Acadvl (Very long-chain specific acyl-CoA dehydrogenase, mitochondrial), Cricetulus griseus [G3GYA2]

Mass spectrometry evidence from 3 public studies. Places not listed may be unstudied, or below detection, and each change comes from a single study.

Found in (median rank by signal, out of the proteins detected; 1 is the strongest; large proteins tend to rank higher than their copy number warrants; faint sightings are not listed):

- CHO-K1GS cells	rank 520 of 4700 (1 study)
- CHO-K1 cells	rank 1700 of 5000 (2 studies, 620 to 2900)

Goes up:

- concentrated feed (hyperosmolality) vs control medium addition, day 8 [CHO DP-12 cells in fed-batch suspension culture, day 8]: 2.3x (n=4)